Interleukin-13 receptor subunit alpha-2 (IL13RA2) in Homo sapiens

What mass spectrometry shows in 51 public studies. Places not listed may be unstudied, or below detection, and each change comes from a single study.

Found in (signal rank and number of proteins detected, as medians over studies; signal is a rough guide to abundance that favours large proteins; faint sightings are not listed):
  A375R cells [#360 of 5600 (1 study)]
  K029A cells [#1100 of 6300 (1 study)]
  A375 cells [#1500 of 6000 (11 studies, middle half 1200 to 2000)]
  UM-UC-3 cells [#1800 of 4100 (2 studies, 1700 to 2000)]
  LM2 cells [#2700 of 7400 (1 study)]
  HPNE cells [#2300 of 4900 (1 study)]
  SK-N-BE(2) cells [#2500 of 6000 (1 study)]
  DAOY cells [#2600 of 5900 (2 studies, 2300 to 2900)]
  DKFZ-BT40 cells [#2600 of 5600 (1 study)]
  U251 cells [#2500 of 4500 (2 studies, 1600 to 3300)]
  MelJuSo cells [#2700 of 5000 (2 studies, 2300 to 3000)]
  RKO cells [#3100 of 6600 (2 studies, 2800 to 3500)]
  glioma stem cells [#3800 of 8500 (2 studies, 3300 to 4300)]
  H4 cells [#3200 of 5100 (1 study)]
  melanoma cells [#3900 of 7400 (1 study)]
  1321N1 cells [#4800 of 11000 (1 study)]
  DKFZ-BT66 cells [#3700 of 5700 (1 study)]
  SK-MEL-2 cells [#4200 of 6600 (1 study)]
  synovial fibroblasts [#4100 of 6000 (1 study)]
  retinal pigment epithelium [#4600 of 7100 (1 study)]

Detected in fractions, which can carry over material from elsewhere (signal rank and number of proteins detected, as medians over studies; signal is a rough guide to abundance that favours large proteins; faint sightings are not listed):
  SK-N-BE(2)-C cells, plasma membrane [#840 of 4900 (1 study)]
  SK-N-AS cells, plasma membrane [#1100 of 4400 (1 study)]
  neuroblastoma xenograft, plasma membrane [#1300 of 4400 (1 study)]
  glioblastoma cells, mitochondria-associated membranes [#1700 of 7500 (1 study)]

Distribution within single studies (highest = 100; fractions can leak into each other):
  autonomic ganglia cancer cell lines 100, central nervous system cancer cell lines 78, ovary cancer cell lines 9, liver cancer cell lines 8, down to soft tissue cancer cell lines 4
  BT-549 cells 100, HCC1937 cells 8, HCC1187 cells 7, HCC1569 cells 7, down to MCF7 cells 4
  A375 cells 100, RPMI-7951 cells 5, SK-MEL-3 cells 1
  SK-N-AS cells 100, CAL-33 cells 66, Jurkat cells 26, HEK293T cells 7
  GIN31 cells 100
  GIN31 cells membranes 100

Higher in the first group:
  human A375 melanoma cells; TYW2 knockout vs wild type: 2.8-fold (n=6)
  human A375 melanoma cells; CR-1-31-B (10 nM, 36 h) vs DMSO: 1.7-fold (n=4)
  normal human dermal fibroblasts cultured in vitro; conversion into adipocyte-like cells vs non-converted fibroblasts: 7-fold (n=6)
  human HCC827 lung adenocarcinoma cells; gefitinib-resistant HCC827/GR vs parental HCC827: quantified only in GR resistant (n=3)
  human JMSU1 bladder cancer cells; erdafitinib-resistant vs parental: 3.9-fold (n=3)
  human K029A melanoma cells; chronic BRAF-inhibitor resistant vs parental, both DMSO-treated: 9.9-fold (n=3)
  human K562 chronic myeloid leukemia cells and their imatinib-resistant derivative ImR; imatinib-resistant ImR vs parental K562, both drug-free: 4-fold (n=4)
  human PC-3 prostate cancer cells; β-boswellic acid (50 µM, 48 h) vs untreated: 1.6-fold (n=3)
  human induced pluripotent stem cell-derived retinal pigment epithelium monolayers; 12 h after enzymatic dissociation vs undissociated monolayer: 2.9-fold (n=3)
  human induced pluripotent stem cell-derived retinal pigment epithelium monolayers; 48 h after enzymatic dissociation vs undissociated monolayer: 2.8-fold (n=3)
  human RKO colon carcinoma cells; vemurafenib-resistant vs vemurafenib-sensitive parental cells: 19-fold (n=7)
  human SH-SY5Y neuroblastoma cells; retinoic acid in 10% FBS for 6 days vs undifferentiated: quantified only in high RA d6 (n=3)
  human SH-SY5Y neuroblastoma cells; retinoic acid then retinoic acid plus TPA in 10% FBS for 6 days vs undifferentiated: quantified only in high RA/TPA d6 (n=3)
  human SK-MEL-2 melanoma cells; CDS2 knockout vs control sgRNA: 1.7-fold (n=4)
  human U-2 OS osteosarcoma cells; CPSF6 knockdown vs non-silencing control, both at 37 °C: 1.6-fold (n=4)
  human U-2 OS osteosarcoma cells; CPSF6 knockdown vs non-silencing control, both at 39 °C: 1.7-fold (n=4)

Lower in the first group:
  cultured human cells; FBL knockdown vs scrambled control, 96 h: 1.9-fold (n=3)
  human induced pluripotent stem cells 201B7 vs human dermal fibroblasts HDF1388 in culture; iPSC 201B7 vs parental dermal fibroblasts: quantified only in Fibroblasts (n=3)
  human SH-SY5Y neuroblastoma cells; 3% FBS vs 10% FBS, both with retinoic acid for 6 days: quantified only in high RA d6 (n=3)

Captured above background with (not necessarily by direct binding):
  anti-HA pull-downs from human A375 melanoma cells; HA-EDEM2 pull-down vs empty vector pull-down: 7.8-fold (n=3)